# CAMKK2 (Calcium/calmodulin-dependent protein kinase kinase 2), Homo sapiens [Q96RR4]

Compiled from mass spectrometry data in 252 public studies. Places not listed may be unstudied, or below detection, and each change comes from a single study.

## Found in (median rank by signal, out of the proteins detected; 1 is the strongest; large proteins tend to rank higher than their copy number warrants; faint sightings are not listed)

- iPSC-derived midbrain progenitor cells | no. 540 of 6700 (1 study)
- prefrontal cortex | no. 890 of 8500 (1 study)
- premotor cortex | no. 880 of 3700 (1 study)
- sperm | no. 1200 of 5100 (2 studies, 1100 to 1400)
- entorhinal cortex | no. 1300 of 4800 (1 study)
- temporal cortex | no. 1400 of 4800 (2 studies, 1200 to 1600)
- perirhinal cortex | no. 1400 of 4900 (1 study)
- LS1034 cells | no. 1800 of 7900 (1 study)
- cerebellum | no. 1300 of 3700 (5 studies, 740 to 1500)
- CA1 region of hippocampus | no. 1600 of 5300 (1 study)
- cerebral cortex | no. 1700 of 5500 (5 studies, 1200 to 3000)
- white matter | no. 1900 of 5200 (2 studies, 1200 to 2500)
- middle temporal gyrus | no. 1500 of 3200 (1 study)
- sensorimotor cortex | no. 1500 of 3200 (1 study)
- blood neutrophils | no. 1700 of 4000 (7 studies, 1100 to 2600)
- substantia nigra | no. 2000 of 5000 (2 studies, 2000 to 2100)
- Ramos cells | no. 2400 of 6800 (1 study)
- MEL202 R625G-DEG cells | no. 2700 of 7900 (1 study)
- sputum | no. 1500 of 2600 (1 study)
- neutrophils | no. 1700 of 3100 (4 studies, 1600 to 1900)
- skeletal muscle fibers | no. 1800 of 3200 (1 study)
- temporal lobe | no. 1900 of 3800 (1 study)
- skeletal muscle | no. 2300 of 5100 (1 study)
- prostate | no. 1700 of 2500 (1 study)
- A2780 cells | no. 2900 of 7300 (1 study)
- KCNR cells | no. 3200 of 8700 (1 study)
- medulloblastoma tumor | no. 3100 of 8300 (1 study)
- occipital cortex | no. 2100 of 3800 (1 study)
- frontal cortex | no. 2200 of 3900 (4 studies, 1100 to 2500)
- iPSC-derived neurons | no. 2900 of 6600 (3 studies, 1900 to 3500)
- MAST109 cells | no. 3300 of 8700 (1 study)
- hippocampus | no. 2400 of 4200 (3 studies, 2200 to 2800)
- skull | no. 2700 of 5100 (1 study)
- brain | no. 2700 of 5100 (3 studies, 1800 to 2800)
- mammary xenograft tumor (Homo sapiens with Mus musculus) | no. 3500 of 8100 (1 study)
- osteoblasts | no. 3200 of 7100 (1 study)
- parietal cortex | no. 2400 of 3700 (1 study)
- OPM-2 cells | no. 3600 of 8100 (1 study)
- HCT116 cells | no. 3700 of 8700 (2 studies, 3600 to 3800)
- Mast97 cells | no. 3700 of 8700 (1 study)
- cultured breast cell line | no. 3300 of 6900 (1 study)
- Kasumi-1 cells | no. 2900 of 5200 (2 studies, 2100 to 3700)
- dermal microvascular endothelial cells | no. 3200 of 6500 (1 study)
- urothelial cells | no. 3500 of 7500 (1 study)
- induced neurons | no. 3500 of 7600 (3 studies, 3500 to 4800)
- HFFF-TERT fibroblasts (Homo sapiens with human cytomegalovirus) | no. 3500 of 7300 (1 study)
- iPSC-derived neural cells | no. 3700 of 8300 (1 study)
- hESC-derived organoids | no. 3500 of 7200 (1 study)
- bone marrow mesenchymal stem cells | no. 3500 of 7100 (1 study)
- urothelial cells (Homo sapiens with BK polyomavirus) | no. 3600 of 7500 (1 study)
- osteosarcoma cells | no. 3500 of 7100 (1 study)
- H460 cells | no. 3500 of 6500 (1 study)
- OCI-AML2 cells | no. 3200 of 5200 (2 studies, 2300 to 4100)
- dentate gyrus | no. 3100 of 4900 (1 study)
- SK-N-BE(2) cells | no. 3900 of 7600 (1 study)
- hippocampal graft (Homo sapiens with Mus musculus) | no. 4000 of 7600 (1 study)
- prostate cancer organoids | no. 3900 of 7100 (1 study)
- medulloblastoma | no. 4000 of 7700 (2 studies, 3100 to 5000)
- Hs 578T cells | no. 3400 of 5500 (1 study)
- SUM159PT cells | no. 3800 of 6800 (2 studies, 3700 to 4000)
- NCI-H929 cells | no. 4300 of 8500 (1 study)
- LNCaP cells | no. 3700 of 6400 (2 studies, 3000 to 4500)
- lung endothelial cells | no. 4300 of 8500 (1 study)
- glioblastoma | no. 4300 of 8300 (2 studies, 4000 to 4500)
- KMS-34 cells | no. 3200 of 4700 (1 study)
- cultured adipocytes | no. 3700 of 6000 (1 study)
- giant cell tumor of bone cells | no. 4000 of 7000 (1 study)
- 22Rv1 cells | no. 3700 of 6000 (3 studies, 3200 to 3900)
- Ishikawa cells | no. 4000 of 6800 (1 study)
- kidney endothelial cells | no. 4500 of 8500 (1 study)
- renal proximal tubular epithelial cells (Homo sapiens with BK polyomavirus) | no. 4200 of 7500 (1 study)
- VCaP cells | no. 4100 of 7100 (1 study)
- renal proximal tubular epithelial cells | no. 4200 of 7500 (1 study)
- MOLT-4 cells | no. 3700 of 5600 (2 studies, 3300 to 4000)
- SNU-C5 cells | no. 4400 of 8000 (1 study)
- OV81.2 cells | no. 4200 of 7200 (1 study)
- BE(2)-C cells | no. 4200 of 7400 (1 study)
- SNU-C5 cells (Homo sapiens with Escherichia coli) | no. 4700 of 9100 (1 study)
- SEM cells | no. 4500 of 8100 (1 study)
- NALM-6 cells | no. 4500 of 8100 (1 study)
- cerebral organoids | no. 4200 of 7300 (2 studies, 3700 to 4700)
- liver sinusoidal endothelial cells | no. 4100 of 6800 (1 study)
- Jurkat cells | no. 4300 of 7600 (6 studies, 3500 to 5700)
- embryonic stem cells | no. 4800 of 9300 (2 studies, 4300 to 5200)
- colorectal tumor | no. 4500 of 8000 (2 studies, 2500 to 6500)
- HFFF-TERT fibroblasts | no. 4100 of 6900 (2 studies, 3900 to 4400)
- mesenchymal stem cells | no. 4200 of 6900 (2 studies, 3900 to 4400)
- dermal fibroblasts | no. 3800 of 5700 (4 studies, 3200 to 4600)
- brain endothelial cells | no. 4700 of 8500 (1 study)
- intestinal organoid monolayers (Homo sapiens with microbial community) | no. 4000 of 6300 (1 study)
- Calu-3 cells (Homo sapiens with Severe acute respiratory syndrome coronavirus 2) | no. 4400 of 7400 (1 study)
- telencephalic organoids | no. 3900 of 5900 (1 study)
- HEK293T cells | no. 4600 of 8000 (8 studies, middle half 4300 to 4800)
- H441 cells | no. 4500 of 7700 (2 studies, 4200 to 4800)
- OCI-Ly1 cells | no. 4600 of 7900 (1 study)
- GSC456 glioblastoma stem cells | no. 4300 of 7000 (1 study)
- THP-1 cells | no. 4100 of 6200 (2 studies, 3800 to 4300)
- foreskin fibroblasts | no. 4900 of 9000 (1 study)
- MOLM-13 cells | no. 4500 of 7600 (2 studies, 3900 to 5100)
- liver endothelial cells | no. 4800 of 8400 (1 study)
- U937 cells | no. 4100 of 6400 (1 study)
- induced pluripotent stem cells | no. 4900 of 8800 (4 studies, 4500 to 6500)
- embryoid bodies | no. 5100 of 9500 (1 study)
- liver | no. 4400 of 7000 (3 studies, 3800 to 4600)
- endothelial colony forming cells | no. 4800 of 8300 (1 study)
- head and neck squamous cell carcinoma tumor | no. 5000 of 9200 (1 study)
- hTERT RPE-1 cells | no. 4400 of 7100 (1 study)
- MRC-5 cells | no. 4000 of 5900 (1 study)
- PLB-985 cells | no. 4000 of 5900 (1 study)
- lentoid bodies | no. 4900 of 8700 (1 study)
- Flp-In 293 cells | no. 4600 of 7700 (1 study)
- cardiac endothelial cells | no. 4800 of 8400 (1 study)
- iPSC-derived dopaminergic neurons | no. 4900 of 8800 (1 study)
- Ewing sarcoma cells | no. 4500 of 7300 (1 study)
- mesangial cells | no. 4400 of 6800 (1 study)
- SW1463 cells | no. 4900 of 8600 (1 study)
- SH-SY5Y cells | no. 5000 of 8700 (7 studies, 3700 to 6100)
- HEK293 cells | no. 4700 of 8000 (10 studies, middle half 4000 to 5800)
- HMy2.C1R cells | no. 4700 of 7700 (1 study)
- Merkel cell carcinoma xenograft tumor (Homo sapiens with Mus musculus) | no. 5500 of 11000 (1 study)
- iPSC-derived neuronal cells | no. 4700 of 7600 (1 study)
- lung | no. 5300 of 9800 (2 studies, 5200 to 5400)
- germinal vesicle oocytes | no. 4200 of 6000 (1 study)
- NB4 cells | no. 4200 of 6000 (1 study)
- KM12C cells | no. 4400 of 6800 (1 study)
- MRC-5 cells (Homo sapiens with Simian adenovirus Y25 with Severe acute respiratory syndrome coronavirus 2) | no. 4100 of 5900 (1 study)
- aortic endothelial cells | no. 5000 of 8600 (1 study)
- leukemic stem/progenitor cells | no. 4800 of 7800 (1 study)
- MCF10A cells | no. 4600 of 7400 (3 studies, 4600 to 6000)
- MCF-7 cells | no. 4700 of 7600 (7 studies, 2700 to 5300)
- A549 cells | no. 4900 of 8000 (5 studies, 2900 to 6100)
- BT-549 cells | no. 4700 of 7500 (1 study)
- SW620 cells | no. 4500 of 6700 (2 studies, 4400 to 4500)
- HMC3 cells | no. 5000 of 8200 (1 study)
- pancreatic tumor | no. 4800 of 7600 (1 study)
- A-498 cells | no. 4700 of 7400 (1 study)
- LP-1 cells | no. 5000 of 8100 (1 study)
- PSN1 cells | no. 5200 of 8900 (1 study)
- U1 cells (Homo sapiens with Human immunodeficiency virus 1) | no. 4400 of 6400 (1 study)
- KM12SM cells | no. 4500 of 6700 (1 study)
- MDA-MB-231 cells | no. 5300 of 9300 (4 studies, 3100 to 6200)
- lymphoma cell lines | no. 5300 of 9100 (1 study)
- MD55A3 cells | no. 4900 of 7700 (1 study)
- K562 cells | no. 5000 of 7900 (6 studies, 3400 to 5800)
- LS180 cells | no. 5900 of 11000 (1 study)
- HaCaT cells (Homo sapiens with Human alphaherpesvirus 1) | no. 4600 of 6600 (1 study)
- JJN-3 cells | no. 5200 of 8400 (1 study)
- MV4-11 cells | no. 5200 of 8400 (2 studies, 4600 to 5800)
- MCF7 and T47D cells | no. 4900 of 7400 (1 study)
- prostate cancer cells | no. 5600 of 9600 (1 study)
- blood outgrowth endothelial cells | no. 5200 of 8300 (1 study)
- DLD-1 cells | no. 5500 of 9300 (2 studies, 5300 to 5700)
- cholangiocytes | no. 4900 of 7500 (1 study)
- metastatic pancreatic ductal adenocarcinoma tumor | no. 4800 of 7000 (1 study)
- kidney tubular epithelial cells | no. 5500 of 9200 (1 study)
- CD34+ hematopoietic stem/progenitor cells | no. 4800 of 7000 (1 study)
- HUVEC | no. 5400 of 8900 (2 studies, 5200 to 5600)
- synovial membrane | no. 4800 of 7000 (1 study)
- HAP1 cells | no. 5400 of 8600 (3 studies, 4600 to 5900)
- HEK293 Flp-In cells | no. 5400 of 8400 (1 study)
- MIA PaCa-2 cells | no. 5200 of 7800 (2 studies, 4800 to 5500)
- fibroblasts (Homo sapiens with Murine respirovirus) | no. 5000 of 7300 (1 study)
- ARPE-19 cells | no. 5400 of 8300 (1 study)
- fibroblasts | no. 5000 of 7300 (1 study)
- colon organoids | no. 5200 of 7500 (1 study)
- HepG2 cells | no. 5500 of 8200 (3 studies, 1200 to 6400)
- D283 Med cells | no. 6000 of 9600 (1 study)
- mobilized peripheral blood CD34+ cells | no. 5600 of 8300 (1 study)
- MDA-MB-468 cells | no. 5800 of 8800 (2 studies, 4700 to 6900)
- U2OS cells | no. 5900 of 8700 (1 study)
- HT-29 cells | no. 6300 of 9400 (2 studies, 6100 to 6400)
- iPSC-derived macrophages | no. 6300 of 9100 (1 study)
- Huh7 cells | no. 7000 of 11000 (1 study)
- 1321N1 cells | no. 7100 of 11000 (1 study)
- SK-MEL-28 cells | no. 7100 of 11000 (1 study)
- iPSC-derived cardiomyocytes | no. 7700 of 11000 (1 study)

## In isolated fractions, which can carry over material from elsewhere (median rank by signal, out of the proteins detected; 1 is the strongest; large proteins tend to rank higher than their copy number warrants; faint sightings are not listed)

- angular gyrus, sarkosyl-insoluble fraction | no. 480 of 7500 (1 study)
- frontal cortex, sarkosyl-insoluble fraction | no. 420 of 2100 (1 study)
- cerebral cortex, synaptoneurosomes | no. 860 of 5400 (1 study)
- brain white matter, myelin | no. 1100 of 4600 (1 study)
- angular gyrus, Sarkosyl-soluble fraction | no. 1000 of 4000 (1 study)

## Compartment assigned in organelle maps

- cytosol | NCI-H727 cells, Flp-In 293 cells, HEK293 cells, SGBS adipocytes, SGBS preadipocytes

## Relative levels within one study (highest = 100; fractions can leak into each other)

- prostate cancer cell lines 100, autonomic ganglia cancer cell lines 88, haematopoietic and lymphoid cancer cell lines 88, pleura cancer cell lines 83, down to esophagus cancer cell lines 37
- HCC1187 cells 100, MCF7 cells 64, LCC2 cells 56, HCC1937 cells 54, down to BT-549 cells 45
- SUM185PE cells 100, HCC2157 cells 69, MDA-MB-231 cells 63, MDA-MB-468 cells 62, down to HCC1937 cells 55
- skull 100, vertebra 47, pelvis 45

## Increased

- human 22Rv1 prostate cancer cells vs human RWPE-1 benign prostate epithelial cells; 22Rv1 prostate cancer cells vs benign RWPE-1 cells, both in MEM: 3.8x (n=3)
- primary B cells isolated from human peripheral blood and cultured; EBV infection (2 days) vs uninfected: 1.7x (n=3)
- primary B cells isolated from human peripheral blood and cultured; EBV infection (4 days) vs uninfected: 2.2x (n=3)
- primary B cells isolated from human peripheral blood and cultured; EBV infection (7 days) vs uninfected: 2.3x (n=3)
- primary B cells isolated from human peripheral blood and cultured; EBV infection (14 days) vs uninfected: 2.2x (n=3)
- primary B cells isolated from human peripheral blood and cultured; EBV infection (28 days) vs uninfected: 2.1x (n=3)
- human Calu-3 cells; SARS-CoV-2 infection (24 h) vs mock: 1.3x (n=3)
- 10-week cortical organoids differentiated from human induced pluripotent stem cells vs human induced pluripotent stem cells (UCLiOO017-A-1 line); cortical organoids (IDMA medium) vs undifferentiated iPSCs: 14x (n=3)
- 10-week cortical organoids differentiated from human induced pluripotent stem cells vs human induced pluripotent stem cells (UCLiOO017-A-1 line); cortical organoids (BrainPhys medium) vs undifferentiated iPSCs: 16x (n=3)
- H9 human embryonic stem cells differentiating into induced neurons by NGN2 induction; day 8 vs day 0 of neuronal differentiation: 1.5x (n=2)
- H9 human embryonic stem cells differentiating into induced neurons by NGN2 induction; day 10 vs day 0 of neuronal differentiation: 1.6x (n=2)
- H9 human embryonic stem cells differentiating into induced neurons by NGN2 induction; day 12 vs day 0 of neuronal differentiation: 1.7x (n=2)
- human iPSC-derived cells carrying doxycycline-inducible NGN2, cultured feeder-free; day 7 of neuronal induction vs undifferentiated iPSCs: 6.4x (n=3)
- human iPSC-derived cells carrying doxycycline-inducible NGN2, cultured feeder-free; day 14 of neuronal induction vs undifferentiated iPSCs: 7.2x (n=3)
- human KOLF2.1J iPSCs differentiated into neurons in culture; day 7 of neuronal differentiation vs undifferentiated iPSCs: 2.9x (n=5)
- human KOLF2.1J iPSCs differentiated into neurons in culture; day 10 of neuronal differentiation vs undifferentiated iPSCs: 4.8x (n=5)
- human KOLF2.1J iPSCs differentiated into neurons in culture; day 14 of neuronal differentiation vs undifferentiated iPSCs: 6.2x (n=5)
- human KOLF2.1J iPSCs differentiated into neurons in culture; day 21 of neuronal differentiation vs undifferentiated iPSCs: 6x (n=5)
- human KOLF2.1J iPSCs differentiated into neurons in culture; day 28 of neuronal differentiation vs undifferentiated iPSCs: 6.1x (n=5)
- human Ff-I01 iPSCs differentiated into hepatocyte-like cells in 2D culture; day 4 of differentiation vs day 0 iPSCs: 1.8x (n=2)
- human JeKo-1 mantle cell lymphoma cells with CRISPR activation; RNF19B activation vs non-targeting control, both after CTL019 CAR-T cells: 6.8x (n=3)
- human LNCaP prostate cancer cells vs human RWPE-1 benign prostate epithelial cells; LNCaP prostate cancer cells vs benign RWPE-1 cells, both in MEM: 4.7x (n=3)
- human LNCaP cells grown in charcoal-stripped serum medium; 10 nM R1881 vs ethanol vehicle: 1.6x (n=3)
- human LUHMES cells differentiated towards neurons in culture; day 15 of differentiation vs day 0, wild type: 2.6x (n=3)
- human OPM2 multiple myeloma cells; 100 nM carfilzomib (4 h) vs DMSO: 1.8x (n=3)
- human PC3 prostate cancer cells vs human RWPE-1 benign prostate epithelial cells; PC3 prostate cancer cells vs benign RWPE-1 cells, both in MEM: 2.9x (n=3)
- human SH-SY5Y neuroblastoma cells; differentiated vs undifferentiated, wild type: 1.6x (n=3)
- intact dorsal forebrain-enriched telencephalic organoids grown from human H9 embryonic stem cells; day 90 vs day 60: 1.5x (n=3)
- undifferentiated human THP-1 monocytic cells; 20 nm ammonium gold nanoparticles (15 µg/mL, 24 h) vs untreated: 2x (n=3)
- human naive pluripotent stem cells differentiated in 2D culture toward trophectoderm; 2% DMSO vs N2B27 medium without DMSO: 2.6x

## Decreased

- human A375 melanoma cells; gemcitabine (20 nM, 24 h) vs untreated: 2.3x (n=3)
- cultured human cells; covalent PIN1 inhibitor CL41 vs DMSO: 1.4x (n=2)
- human HEK293T cells; MG132 vs DMSO in complete medium: 3.2x (n=4)
- H9 human embryonic stem cells differentiating into induced neurons by NGN2 induction; day 1 vs day 0 of neuronal differentiation: 1.4x (n=2)
- H9 human embryonic stem cells differentiating into induced neurons by NGN2 induction; day 2 vs day 0 of neuronal differentiation: 1.3x (n=2)
- human induced pluripotent stem cells 201B7 vs human dermal fibroblasts HDF1388 in culture; iPSC 201B7 vs parental dermal fibroblasts: 2.1x (n=3)
- immortalized human KM155C25 skeletal muscle satellite cells; differentiation day 1 (24 h) vs proliferating myoblasts (day -1): 1.5x (n=3)
- human pancreatic ductal adenocarcinoma cells; sotorasib plus JWJ-01-306 vs sotorasib alone (5 days): 1.5x (n=3)
- human SEM B-cell acute lymphoblastic leukemia cells carrying an auxin-inducible degron on CTCF; CTCF degradation by IAA (48 h) vs untreated: 1.3x (n=3)
- human SK-N-BE2 neuroblastoma cells; VZV infection (30 h) vs uninfected: 1.6x (n=4)
- laser-microdissected grey matter of temporal cortex from human post-mortem brain; semantic dementia vs non-demented controls: 1.6x (n=22)
- post-mortem middle temporal lobe grey matter from human donors; early-onset Alzheimer's disease vs age-matched cognitively unimpaired younger controls: 1.5x (n=11)
- human THP-1 cells; Semliki Forest virus infection vs mock: 2.2x (n=4)
- PMA-differentiated human THP-1 macrophages vs human THP-1 cells; PMA-differentiated M0 macrophages vs undifferentiated THP-1 monocytes: 3.3x (n=3)
- human U1 promonocytic cells latently infected with HIV-1; prostratin vs untreated: 1.4x (n=3)
- human U1 promonocytic cells latently infected with HIV-1; DON plus prostratin vs untreated: 1.4x (n=3)
- human U937 promonocytic cells; DON vs untreated: 1.6x (n=3)
- human U937 promonocytic cells; DON plus prostratin vs untreated: 1.7x (n=3)
- tissue-engineered human veins; reconditioning with whole blood vs decellularized: 1.6x (n=15)

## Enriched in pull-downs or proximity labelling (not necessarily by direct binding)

- XO44 probe pull-downs from human HEK293T cells; XO44 probe pull-down vs no-probe control: 2.6x (n=2)
- anti-FLAG pull-downs from human HEK293T cells; NUDT5-3xFlag pull-down vs untagged control pull-down: 2.1x (n=3, technical repeats)
- anti-FLAG pull-downs from human HEK293T cells; NUDT5 Y74F-3xFlag pull-down vs untagged control pull-down: 2.1x (n=3, technical repeats)
- probe-labelled proteins enriched by NeutrAvidin pull-down from human Jurkat cells; probe XO44 (2 µM, 1 h) vs DMSO: 18x (n=3)
- XO44 probe pull-downs from human MV4-11 cells; 1 µM XO44 probe vs no probe (DMSO only): quantified only in Probe only (n=2)

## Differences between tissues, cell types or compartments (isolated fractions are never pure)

- Homo sapiens CD4+ T cells; nucleus vs cytosol, resting cells: 5.6x lower (n=3)
- Homo sapiens CD4+ T cells; membrane/organelle fraction vs cytosol, resting cells: 2.5x lower (n=3)
- cortical brain tissue of healthy adult humans; isolated cerebral vessels vs bulk cortical tissue: 4.6x lower (n=4)
- Homo sapiens iPSC-derived cortical neurons; neurites vs somata, wild-type ZNF804A: 1.9x higher (n=5)
- Homo sapiens; skull vs pelvis: 2.2x higher (n=15)
- Homo sapiens; skull vs vertebra: 2.1x higher (n=15)

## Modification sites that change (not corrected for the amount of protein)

- S100 phosphorylation (Q96RR4): human Jurkat T cells; activation for 15 min vs unstimulated: 1.5x higher (n=3)
- S100 phosphorylation (Q96RR4): human Jurkat T cells; activation for 18 h vs unstimulated: 2.1x higher (n=3)
- S100 phosphorylation (Q96RR4): human skin-derived mast cells cultured from skin; SCF (8 min) vs untreated: 2.4x higher (n=3)
- S100 phosphorylation (Q96RR4): human skin-derived mast cells cultured from foreskin tissue; SCF (8 min) vs untreated: 2.4x higher (n=3)
- S114 phosphorylation (Q96RR4): human BT-474 cells; 10% serum (10 min) vs untreated: 4.6x lower (n=4)
- S114 phosphorylation (Q96RR4): human DLD-1 cells; 10% serum (10 min) vs untreated: 10x lower (n=4)
- S114 phosphorylation (Q96RR4): human ML-1 cells; 10% serum (10 min) vs untreated: 3.4x lower (n=4)
- S129 phosphorylation (Q96RR4): human ML-1 cells; 10% serum (10 min) vs untreated: 7.5x lower (n=4)
- S132 phosphorylation (Q96RR4): human cardiac myocytes (HCM) in culture; 10% serum (10 min) vs untreated: 8.8x lower (n=4)
- S495 phosphorylation (Q96RR4): human MIA PaCa-2 cells; 10% serum (10 min) vs untreated: 1.7x higher (n=4)
- S495 phosphorylation (Q96RR4): human OVCAR5 ovarian cancer cells; cisplatin for 24 h vs untreated, V5 control cells: 2x lower (n=4)
- S495 phosphorylation (Q96RR4): human OVCAR5 ovarian cancer cells; cisplatin for 24 h vs untreated, V5-CT45 cells: 2.4x lower (n=4)
- S495 phosphorylation (Q96RR4): differentiated human SGBS adipocytes at day 12 vs human SGBS preadipocytes; differentiated adipocytes (solvent) vs preadipocytes: 3.1x lower (n=4)
- S495 phosphorylation (Q96RR4): human SW-480 colorectal adenocarcinoma cells; LB-100 (4 µM, 12 h) vs untreated: 1.6x higher (n=4)
- S511 phosphorylation (Q96RR4): human BL-2 Burkitt lymphoma cells; 30 min anti-IgM stimulation vs unstimulated, both with DMSO solvent: 2.5x higher (n=2)
- S511 phosphorylation (Q96RR4): human cardiac myocytes (HCM) in culture; 10% serum (10 min) vs untreated: 1.6x higher (n=4)
- S511 phosphorylation (Q96RR4): human DLD-1 cells; 10% serum (10 min) vs untreated: 2.4x higher (n=4)
- S511 phosphorylation (Q96RR4): human HaCaT cells; 10% serum (10 min) vs untreated: 2.3x higher (n=4)
- S511 phosphorylation (Q96RR4): human HCT116 cells; Salmonella infection (30 min) vs uninfected: 2.6x higher (n=3)
- S511 phosphorylation (Q96RR4): human HCT116 cells; Salmonella infection for 2 h vs 30 min: 2.2x lower (n=3)
- S511 phosphorylation (Q96RR4): human hepatocellular carcinoma cells, phosphopeptide-enriched; glucagon vs vehicle: quantified only in glucagon (n=4)
- S511 phosphorylation (Q96RR4): human MIA PaCa-2 cells; 10% serum (10 min) vs untreated: 2.2x higher (n=4)
- S511 phosphorylation (Q96RR4): human RPE1 epithelial cells; DYRK1B-SFB overexpression (doxycycline, 36 h) vs DYRK1B control line: 1.4x higher (n=2)
- S511 phosphorylation (Q96RR4): human RPE-1 retinal pigment epithelial cells; DYRK1A(WT)-SFB overexpression vs parental: 1.6x higher (n=4)
- S511 phosphorylation (Q96RR4): human RPE-1 retinal pigment epithelial cells; kinase-dead DYRK1A(K188R)-SFB vs wild-type DYRK1A-SFB overexpression: 2.2x lower (n=4)
- S511 phosphorylation (Q96RR4): differentiated human SGBS adipocytes at day 12; 2 µM rosiglitazone vs solvent control: quantified only in rosiglitazone (n=4)
- S572 phosphorylation (Q96RR4): human cardiac myocytes (HCM) in culture; 10% serum (10 min) vs untreated: 4.7x lower (n=4)
- T145 phosphorylation (Q96RR4): human cardiac myocytes (HCM) in culture; 10% serum (10 min) vs untreated: 46x lower (n=4)
- T154 phosphorylation (Q96RR4): human DLD-1 cells; 10% serum (10 min) vs untreated: 6.8x higher (n=4)